**ECM38, Glutathione hydrolase proenzyme in Saccharomyces cerevisiae [Q05902]**

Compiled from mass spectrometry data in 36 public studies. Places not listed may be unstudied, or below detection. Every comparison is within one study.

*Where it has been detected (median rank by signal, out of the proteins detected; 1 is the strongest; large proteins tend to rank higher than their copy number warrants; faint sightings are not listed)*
- meiotic cells	rank 1000 of 2600 (1 study)
- cultured cells	rank 1600 of 3600 (29 studies, middle half 1300 to 2100)

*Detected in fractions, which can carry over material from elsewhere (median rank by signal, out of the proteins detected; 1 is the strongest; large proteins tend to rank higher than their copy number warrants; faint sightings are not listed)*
- cultured cells, vacuoles	rank 350 of 1600 (2 studies, 340 to 360)

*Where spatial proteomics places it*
- vacuole	yeast cells

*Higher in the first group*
- tunicamycin (4 h) vs untreated, in wild-type Saccharomyces cerevisiae cells grown in SCD medium: 27-fold (n=4)
- tunicamycin (2 h) vs untreated, in wild-type Saccharomyces cerevisiae cells grown in SCD medium: 7.8-fold (n=4)
- rpn4 deletion vs wild type, both untreated, in wild-type Saccharomyces cerevisiae cells grown in SCD medium: 3.6-fold (n=4)
- tunicamycin (4 h) vs untreated, in rpn4 deletion cells, in wild-type Saccharomyces cerevisiae cells grown in SCD medium: 7-fold (n=4)
- 42 °C for 30 min then recovery at 25 °C vs 25 °C, in soluble fraction of Saccharomyces cerevisiae cultures: 2.6-fold (n=3)
- nitrogen limitation (C/N 30) vs carbon limitation, in Saccharomyces cerevisiae chemostat cultures at dilution rate 0.2 per hour: 2.1-fold (n=2)
- nitrogen limitation (C/N 50) vs carbon limitation, in Saccharomyces cerevisiae chemostat cultures at dilution rate 0.2 per hour: 2.2-fold (n=2)
- nitrogen limitation (C/N 115) vs carbon limitation, in Saccharomyces cerevisiae chemostat cultures at dilution rate 0.2 per hour: 2-fold (n=2)
- 10 h vs 0 h in sporulation medium, in diploid SK1 budding yeast cells: 2.6-fold (n=3)
- 8 mM DTT (2 h) vs untreated, in whole-cell homogenate of Saccharomyces cerevisiae (strain SSY122) cells grown in SCD medium: 6.2-fold (n=3)
- 2 ug/ml tunicamycin (3 h) vs untreated, in whole-cell homogenate of Saccharomyces cerevisiae (strain SSY122) cells grown in SCD medium: 29-fold (n=3)
- prior heat shock vs no heat shock, 1 h glucose starvation, in haploid Saccharomyces cerevisiae cells grown in SCD medium: 2.3-fold (n=4)
- prior heat shock vs no heat shock, 20 h glucose starvation, in haploid Saccharomyces cerevisiae cells grown in SCD medium: 2.4-fold (n=4)

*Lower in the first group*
- whi2 deletion vs wild type, in Saccharomyces cerevisiae P1 strain colonies grown 4 days on GMA medium: 2.5-fold (n=3)
- psr1 psr2 double deletion vs wild type, in Saccharomyces cerevisiae P1 strain colonies grown 4 days on GMA medium: 3-fold (n=3)
- 2 h recovery vs YPE growth, wild type, in Saccharomyces cerevisiae cells: 1.6-fold (n=3)
- ndt80 deletion vs wild type, both at 10 h in sporulation medium, in diploid SK1 budding yeast cells: 1.5-fold (n=3)
- pho81 deletion vs wild type, both under phosphate starvation, in Saccharomyces cerevisiae W303-derived yeast cells: 1.7-fold (n=3)
- atg13 pho81 double deletion vs wild type, both under phosphate starvation, in Saccharomyces cerevisiae W303-derived yeast cells: 1.7-fold (n=3)
- atg13 deletion vs wild type, both under nitrogen starvation, in Saccharomyces cerevisiae W303-derived yeast cells: 3.8-fold (n=3)
- atg13 pho81 double deletion vs wild type, both under nitrogen starvation, in Saccharomyces cerevisiae W303-derived yeast cells: 4.1-fold (n=3)
- oleate vs glucose as carbon source, in whole cells of Saccharomyces cerevisiae strain BY4741: 1.8-fold (n=4)